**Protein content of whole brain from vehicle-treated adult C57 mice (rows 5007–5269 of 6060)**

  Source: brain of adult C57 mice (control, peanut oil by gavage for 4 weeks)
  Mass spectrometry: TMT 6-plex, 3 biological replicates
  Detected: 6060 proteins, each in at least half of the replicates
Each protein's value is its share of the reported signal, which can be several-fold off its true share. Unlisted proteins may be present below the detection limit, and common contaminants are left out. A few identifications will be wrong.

Gene	Accession	Protein name	Abundance (ppm)
Abca7	Q91V24	ATP-binding cassette sub-family A member 7	23
Ubac2	Q8R1K1	Ubiquitin-associated domain-containing protein 2	23
Dohh	Q99LN9	Deoxyhypusine hydroxylase	23
Lyrm9	Q3UN90	LYR motif-containing protein 9	23
Crnkl1	P63154	Crooked neck-like protein 1	23
Slc45a1	Q8BIV7	Proton-associated sugar transporter A	23
Cbl	P22682	E3 ubiquitin-protein ligase CBL	22
Arl10	Q9QXJ4	ADP-ribosylation factor-like protein 10	22
Orai1	Q8BWG9	Calcium release-activated calcium channel protein 1	22
Cox4i2	Q91W29	Cytochrome c oxidase subunit 4 isoform 2, mitochondrial	22
Arrb2	Q91YI4	Beta-arrestin-2	22
Slc7a11	Q9WTR6	Cystine/glutamate transporter	22
Bok	O35425	Bcl-2-related ovarian killer protein	22
H3-3a/H3-5	P84244	Histone H3.3	22
Timm17b	Q9Z0V7	Mitochondrial import inner membrane translocase subunit Tim17-B	22
Plxdc1	Q91ZV7	Plexin domain-containing protein 1	22
Ptpn6	P29351	Tyrosine-protein phosphatase non-receptor type 6	22
Tmem230	Q8CIB6	Transmembrane protein 230	22
Q9CWU4	Q9CWU4	UPF0690 protein C1orf52 homolog	22
Rai14	Q9EP71	Ankycorbin	22
Colgalt1	Q8K297	Procollagen galactosyltransferase 1	22
Sowaha	Q8BLS7	Ankyrin repeat domain-containing protein SOWAHA	22
Rabl3	Q9D4V7	Rab-like protein 3	22
Atp5mj	P56379	ATP synthase F(0) complex subunit j, mitochondrial	22
Fbln5	Q9WVH9	Fibulin-5	22
Ctss	O70370	Cathepsin S	22
Dusp23	Q6NT99	Dual specificity protein phosphatase 23	22
Usf1	Q61069	Upstream stimulatory factor 1	22
Sytl5	Q80T23	Synaptotagmin-like protein 5	22
Tap1	P21958	Antigen peptide transporter 1	22
Ano3	A2AHL1	Anoctamin-3	22
Nhp2	Q9CRB2	H/ACA ribonucleoprotein complex subunit 2	22
Suds3	Q8BR65	Sin3 histone deacetylase corepressor complex component SDS3	22
Sh3pxd2a	O89032	SH3 and PX domain-containing protein 2A	22
Tatdn1	Q6P8M1	Deoxyribonuclease TATDN1	22
Coq6	Q8R1S0	Ubiquinone biosynthesis monooxygenase COQ6, mitochondrial	22
Srsf9	Q9D0B0	Serine/arginine-rich splicing factor 9	22
Tulp4	Q9JIL5	Tubby-related protein 4	22
Ddn	Q80TS7	Dendrin	22
Trub1	Q8C0D0	Pseudouridylate synthase TRUB1	22
Galnt2	Q6PB93	Polypeptide N-acetylgalactosaminyltransferase 2	22
Abca3	Q8R420	Phospholipid-transporting ATPase ABCA3	22
Fkbp9/Fkbp10	Q9Z247	Peptidyl-prolyl cis-trans isomerase FKBP9	22
Stn1	Q8K2X3	CST complex subunit STN1	22
Dph6	Q9CQ28	Diphthine--ammonia ligase	22
Gsg1l	D3Z7H4	Germ cell-specific gene 1-like protein	22
Cobll1	Q3UMF0	Cordon-bleu protein-like 1	22
Emc3	Q99KI3	ER membrane protein complex subunit 3	22
Q9D9H8	Q9D9H8	Mitochondrial protein C2orf69 homolog	22
Trmt11	Q9CWH5	tRNA (guanine(10)-N(2))-methyltransferase TRMT11	22
Serinc5	Q8BHJ6	Serine incorporator 5	22
Csmd3	Q80T79	CUB and sushi domain-containing protein 3	22
Exd2	Q8VEG4	Exonuclease 3'-5' domain-containing protein 2	22
Aif1l	Q9EQX4	Allograft inflammatory factor 1-like	22
Golph3l	Q8R088	Golgi phosphoprotein 3-like	22
Yap1	P46938	Transcriptional coactivator YAP1	22
Tcf4/Tcf12	Q60722	Transcription factor 4	22
Nav3	Q80TN7	Neuron navigator 3	22
Smg6	P61406	Telomerase-binding protein EST1A	22
Eef1akmt2	Q9D853	EEF1A lysine methyltransferase 2	22
Brd3	Q8K2F0	Bromodomain-containing protein 3	22
Sun1	Q9D666	SUN domain-containing protein 1	22
Unc119b	Q8C4B4	Protein unc-119 homolog B	22
Larp4	Q8BWW4	La-related protein 4	22
Xkr7	Q5GH64	XK-related protein 7	22
Rab33b	O35963	Ras-related protein Rab-33B	22
Akap8l	Q9R0L7	A-kinase anchor protein 8-like	22
Tmco1	Q921L3	Calcium load-activated calcium channel	22
Smarcal1	Q8BJL0	SWI/SNF-related matrix-associated actin-dependent regulator of chromatin subfamily A-like protein 1	22
Gpn1	Q8VCE2	GPN-loop GTPase 1	22
Ift57	Q8BXG3	Intraflagellar transport protein 57 homolog	22
Lztr1	Q9CQ33	Leucine-zipper-like transcriptional regulator 1	22
Mef2d	Q63943	Myocyte-specific enhancer factor 2D	22
Bod1l	E9Q6J5	Biorientation of chromosomes in cell division protein 1-like 1	22
Pdcl	Q9DBX2	Phosducin-like protein	22
Efnb1	P52795	Ephrin-B1	21
Kptn	Q8VCX6	KICSTOR complex protein kaptin	21
Mgrn1/Rnf157	Q9D074	E3 ubiquitin-protein ligase MGRN1	21
Ptpn3	A2ALK8	Tyrosine-protein phosphatase non-receptor type 3	21
Tp53bp2	Q8CG79	Apoptosis-stimulating of p53 protein 2	21
Spag1	Q80ZX8	Sperm-associated antigen 1	21
Ndufb2	Q9CPU2	NADH dehydrogenase [ubiquinone] 1 beta subcomplex subunit 2, mitochondrial	21
Sipa1/Ints2/Rnf10	P46062	Signal-induced proliferation-associated protein 1	21
Znf207	Q9JMD0	BUB3-interacting and GLEBS motif-containing protein ZNF207	21
Grin2d	Q03391	Glutamate receptor ionotropic, NMDA 2D	21
Syvn1	Q9DBY1	E3 ubiquitin-protein ligase synoviolin	21
Trak1	Q6PD31	Trafficking kinesin-binding protein 1	21
Mrpl46	Q9EQI8	Large ribosomal subunit protein mL46	21
Dpy19l3	Q71B07	Protein C-mannosyl-transferase DPY19L3	21
Gtpbp4	Q99ME9	GTP-binding protein 4	21
Lyplal1	Q3UFF7	Lysophospholipase-like protein 1	21
Slirp	Q9D8T7	SRA stem-loop-interacting RNA-binding protein, mitochondrial	21
F13a1	Q8BH61	Coagulation factor XIII A chain	21
Arhgap20	Q6IFT4	Rho GTPase-activating protein 20	21
Ydjc	Q14BV6	Carbohydrate deacetylase	21
Nr2f2/Nr2f1	P43135	COUP transcription factor 2	21
Emc10	Q3TAS6	ER membrane protein complex subunit 10	21
Fmnl3	Q6ZPF4	Formin-like protein 3	21
Usp13	Q5BKP2	Ubiquitin carboxyl-terminal hydrolase 13	21
Eny2	Q9JIX0	Transcription and mRNA export factor ENY2	21
Ube2g1	P62254	Ubiquitin-conjugating enzyme E2 G1	21
Cep41	Q99NF3	Centrosomal protein of 41 kDa	21
Glrb	P48168	Glycine receptor subunit beta	21
Dnmt1	P13864	DNA (cytosine-5)-methyltransferase 1	21
Dhcr24	Q8VCH6	Delta(24)-sterol reductase	21
Carmil3	Q3UFQ8	Capping protein, Arp2/3 and myosin-I linker protein 3	21
Tmem245	B1AZA5	Transmembrane protein 245	21
Gpalpp1	Q69ZC8	GPALPP motifs-containing protein 1	21
Mtnd5	P03921	NADH-ubiquinone oxidoreductase chain 5	21
Galns	Q571E4	N-acetylgalactosamine-6-sulfatase	21
F2	P19221	Prothrombin	21
Abca1	P41233	Phospholipid-transporting ATPase ABCA1	21
Itfg2	Q91WI7	KICSTOR complex protein ITFG2	21
Tgfb1i1	Q62219	Transforming growth factor beta-1-induced transcript 1 protein	21
Tox4/Tox3	Q8BU11	TOX high mobility group box family member 4	21
Cobl	Q5NBX1	Protein cordon-bleu	21
Rint1	Q8BZ36	RAD50-interacting protein 1	21
Fam50a	Q9WV03	Protein FAM50A	21
Asb13	Q8VBX0	Ankyrin repeat and SOCS box protein 13	21
Nckap1l	Q8K1X4	Nck-associated protein 1-like	21
Ctu2	Q3U308	Cytoplasmic tRNA 2-thiolation protein 2	21
Spry2	Q9QXV8	Protein sprouty homolog 2	21
Tmem145	Q8C4U2	Transmembrane protein 145	21
Manba	Q8K2I4	Beta-mannosidase	21
Tm7sf2	Q71KT5	Delta(14)-sterol reductase TM7SF2	21
Drap1	Q9D6N5	Dr1-associated corepressor	21
Ca7	Q9ERQ8	Carbonic anhydrase 7	21
Atp5me	Q06185	ATP synthase F(0) complex subunit e, mitochondrial	21
Dpf2	Q61103	Zinc finger protein ubi-d4	21
Atg14	Q8CDJ3	Beclin 1-associated autophagy-related key regulator	21
Ttc33	Q9D6K7	Tetratricopeptide repeat protein 33	21
Rbm33	Q9CXK9	RNA-binding protein 33	21
Rnf150	Q5DTZ6	RING finger protein 150	21
Rpl22l1	Q9D7S7	Ribosomal protein eL22-like 1	21
Limk1	P53668	LIM domain kinase 1	21
Dpf1	Q9QX66	Zinc finger protein neuro-d4	21
Fcho2	Q3UQN2	F-BAR domain only protein 2	21
Wdr35	Q8BND3	WD repeat-containing protein 35	20
Zmynd11	Q8R5C8	Zinc finger MYND domain-containing protein 11	20
Abcb10	Q9JI39	ATP-binding cassette sub-family B member 10, mitochondrial	20
Q9D7E4	Q9D7E4	UPF0449 protein C19orf25 homolog	20
Cystm1	Q8K353	Cysteine-rich and transmembrane domain-containing protein 1	20
Bloc1s2	Q9CWG9	Biogenesis of lysosome-related organelles complex 1 subunit 2	20
Hivep2	Q3UHF7	Transcription factor HIVEP2	20
Cfap58	B2RW38	Cilia- and flagella-associated protein 58	20
Tmed8	Q3UHI4	Protein TMED8	20
Wwp1	Q8BZZ3	NEDD4-like E3 ubiquitin-protein ligase WWP1	20
Bloc1s4	Q8VED2	Biogenesis of lysosome-related organelles complex 1 subunit 4	20
Ccn3	Q64299	CCN family member 3	20
Sdc3	Q64519	Syndecan-3	20
Phyh	O35386	Phytanoyl-CoA dioxygenase, peroxisomal	20
Brd2	Q7JJ13	Bromodomain-containing protein 2	20
Smarcc1	P97496	SWI/SNF complex subunit SMARCC1	20
Abhd17b	Q7M759	Alpha/beta hydrolase domain-containing protein 17B	20
Rab40c/Rab40b	Q8VHQ4	Ras-related protein Rab-40C	20
Mrps18b	Q99N84	Small ribosomal subunit protein mS40	20
Rasa2	P58069	Ras GTPase-activating protein 2	20
Hook2	Q7TMK6	Protein Hook homolog 2	20
Ahctf1	Q8CJF7	Protein ELYS	20
Polr2c	P97760	DNA-directed RNA polymerase II subunit RPB3	20
Mbnl1/Mbnl2	Q9JKP5	Muscleblind-like protein 1	20
Wwp2	Q9DBH0	NEDD4-like E3 ubiquitin-protein ligase WWP2	20
Zc3hc1	Q80YV2	Zinc finger C3HC-type protein 1	20
Msto1	Q2YDW2	Protein misato homolog 1	20
Ciao2b	Q9D187	Cytosolic iron-sulfur assembly component 2B	20
Trmt2a	Q8BNV1	tRNA (uracil-5-)-methyltransferase homolog A	20
Mal2	Q8BI08	Protein MAL2	20
Neurl1	Q923S6	E3 ubiquitin-protein ligase NEURL1	20
Ormdl3/Ormdl2	Q9CPZ6	ORM1-like protein 3	20
Arhgef4	Q7TNR9	Rho guanine nucleotide exchange factor 4	20
Gdpd5	Q640M6	Glycerophosphodiester phosphodiesterase domain-containing protein 5	20
Wdr45	Q91VM3	WD repeat domain phosphoinositide-interacting protein 4	20
Bbs7	Q8K2G4	BBSome complex member BBS7	20
Chrm3	Q9ERZ3	Muscarinic acetylcholine receptor M3	20
Nrip2	Q9JHR9	Nuclear receptor-interacting protein 2	20
Dph7	Q9CYU6	Diphthine methyltransferase	20
Rbfox1	Q9JJ43	RNA binding protein fox-1 homolog 1	20
Snx18	Q91ZR2	Sorting nexin-18	20
Col4a1	P02463	Collagen alpha-1(IV) chain	20
Ebna1bp2	Q9D903	Probable rRNA-processing protein EBP2	20
Wdr20	Q9D5R2	WD repeat-containing protein 20	20
Bud31	Q6PGH1	Protein BUD31 homolog	20
Rragd	Q7TT45	Ras-related GTP-binding protein D	20
Yod1	Q8CB27	Ubiquitin thioesterase OTU1	20
Abtb3	Q6GQW0	Ankyrin repeat- and BTB/POZ domain-containing protein 3	20
Sfxn4	Q925N1	Sideroflexin-4	20
Adam15	O88839	Disintegrin and metalloproteinase domain-containing protein 15	20
Edil3	O35474	EGF-like repeat and discoidin I-like domain-containing protein 3	20
Rbm12b2/Rbm12b1	Q66JV4	RNA-binding protein 12B-B	20
Magt1	Q9CQY5	Dolichyl-diphosphooligosaccharide--protein glycosyltransferase subunit MAGT1	20
Htr1b	P28334	5-hydroxytryptamine receptor 1B	20
Pdzd11	Q9CZG9	PDZ domain-containing protein 11	20
Josd1	Q9DBJ6	Josephin-1	20
Castor2/Castor1	Q8CAB8	Cytosolic arginine sensor for mTORC1 subunit 2	20
Keap1	Q9Z2X8	Kelch-like ECH-associated protein 1	20
Lancl3	Q8CD19	LanC-like protein 3	20
C1qa	P98086	Complement C1q subcomponent subunit A	20
Cdh4	P39038	Cadherin-4	20
Grwd1	Q810D6	Glutamate-rich WD repeat-containing protein 1	20
Rnf181	Q9CY62	E3 ubiquitin-protein ligase RNF181	20
Snap23	O09044	Synaptosomal-associated protein 23	20
Sumo1	P63166	Small ubiquitin-related modifier 1	20
Cep97	Q9CZ62	Centrosomal protein of 97 kDa	20
Wdr59	Q8C0M0	GATOR2 complex protein WDR59	20
Slc35g2	D3YVE8	Solute carrier family 35 member G2	20
Commd1	Q8K4M5	COMM domain-containing protein 1	20
Cbfb	Q08024	Core-binding factor subunit beta	20
Sts	P50427	Steryl-sulfatase	20
Tns3	Q5SSZ5	Tensin-3	20
Ghitm	Q91VC9	Growth hormone-inducible transmembrane protein	20
Ube2r2	Q6ZWZ2	Ubiquitin-conjugating enzyme E2 R2	20
Psmb10	O35955	Proteasome subunit beta type-10	20
Fbxo10	Q7TQF2	F-box only protein 10	20
Scn4b	Q7M729	Sodium channel regulatory subunit beta-4	20
Parl	Q5XJY4	Presenilin-associated rhomboid-like protein, mitochondrial	20
Mkln1	O89050	Muskelin	19
Dok6	Q2MHE5	Docking protein 6	19
Cog6	Q8R3I3	Conserved oligomeric Golgi complex subunit 6	19
Itfg1	Q99KW9	T-cell immunomodulatory protein	19
Patz1/Maz	Q5NBY9	POZ (BTB) and AT hook-containing zinc finger 1	19
Dhfr	P00375	Dihydrofolate reductase	19
Gprasp2	Q8BUY8	G-protein coupled receptor-associated sorting protein 2	19
Cdr2l	A2A6T1	Cerebellar degeneration-related protein 2-like	19
Mrps12	O35680	Small ribosomal subunit protein uS12m	19
Ubap2	Q91VX2	Ubiquitin-associated protein 2	19
Dcakd	Q8BHC4	Dephospho-CoA kinase domain-containing protein	19
Smg7	Q5RJH6	Nonsense-mediated mRNA decay factor SMG7	19
Steep1	Q8VDP2	STING ER exit protein	19
Cd81	P35762	CD81 antigen	19
Slc16a7	O70451	Monocarboxylate transporter 2	19
Cdh5	P55284	Cadherin-5	19
Lpcat3	Q91V01	Lysophospholipid acyltransferase 5	19
Phka2	Q8BWJ3	Phosphorylase b kinase regulatory subunit alpha, liver isoform	19
Paxbp1	P58501	PAX3- and PAX7-binding protein 1	19
Baalc	Q8VHV1	Brain and acute leukemia cytoplasmic protein	19
Iqcb1	Q8BP00	IQ calmodulin-binding motif-containing protein 1	19
P03987	P03987	Ig gamma-3 chain C region	19
Atl3	Q91YH5	Atlastin-3	19
Mbl2	P41317	Mannose-binding protein C	19
Mospd2	Q9CWP6	Motile sperm domain-containing protein 2	19
Tmx1	Q8VBT0	Thioredoxin-related transmembrane protein 1	19
Chd2	E9PZM4	Chromodomain-helicase-DNA-binding protein 2	19
Focad	A2AKG8	Focadhesin	19
Napepld	Q8BH82	N-acyl-phosphatidylethanolamine-hydrolyzing phospholipase D	19
Cdc42ep1	Q91W92	Cdc42 effector protein 1	19
Acvr1b	Q61271	Activin receptor type-1B	19
Frs2	Q8C180	Fibroblast growth factor receptor substrate 2	19
Pcmtd1	P59913	Protein-L-isoaspartate O-methyltransferase domain-containing protein 1	19
Cpq	Q9WVJ3	Carboxypeptidase Q	19
Klhl3	E0CZ16	Kelch-like protein 3	19
Derl1	Q99J56	Derlin-1	19
Trip4	Q9QXN3	Activating signal cointegrator 1	19
Zc3h4	Q6ZPZ3	Zinc finger CCCH domain-containing protein 4	19
Tspan3	Q9QY33	Tetraspanin-3	19
Thra	P63058	Thyroid hormone receptor alpha	19
Traf7	Q922B6	E3 ubiquitin-protein ligase TRAF7	19
Zng1	Q8VEH6	Zinc-regulated GTPase metalloprotein activator 1	19
Thoc1	Q8R3N6	THO complex subunit 1	19
Dcp1a	Q91YD3	mRNA-decapping enzyme 1A	19
Smpd1	Q04519	Sphingomyelin phosphodiesterase	19
Bud13	Q8R149	BUD13 homolog	19
Wnk3	Q80XP9	Serine/threonine-protein kinase WNK3	19
Lrrtm4	Q80XG9	Leucine-rich repeat transmembrane neuronal protein 4	19